## phoP (Alkaline phosphatase synthesis transcriptional regulatory protein PhoP) in Staphylococcus aureus

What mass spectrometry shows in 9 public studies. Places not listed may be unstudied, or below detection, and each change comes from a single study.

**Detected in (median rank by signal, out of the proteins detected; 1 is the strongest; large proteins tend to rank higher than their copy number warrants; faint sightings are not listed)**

• cultured cells	rank 810 of 1500 (7 studies, 400 to 1000)

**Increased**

• 6 µM L15 (5 h) vs DMSO, in Staphylococcus aureus USA300 Lac (JE2) cells: 2.8× (n=4)
• cefazolin (16 µg/mL) vs untreated, in Staphylococcus aureus USA300 JE2 cultures in BHI broth: 2× (n=3)
• growth in milk vs growth on BHI, in Staphylococcus aureus JE2 (MRSA) cultures grown on agar: 1.9× (n=5)
• growth in milk vs growth on bovine serum, in Staphylococcus aureus JE2 (MRSA) cultures grown on agar: 2.6× (n=5)

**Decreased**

• crizotinib (0.5x MIC, 2 h) vs untreated, in S. aureus Newman cultured in TSB: 2.8× (n=3)
• 500 µM 2,2-dipyridyl (6 h) vs untreated, in Staphylococcus aureus USA300 LAC wild-type cells grown in TSB: 2.2× (n=3)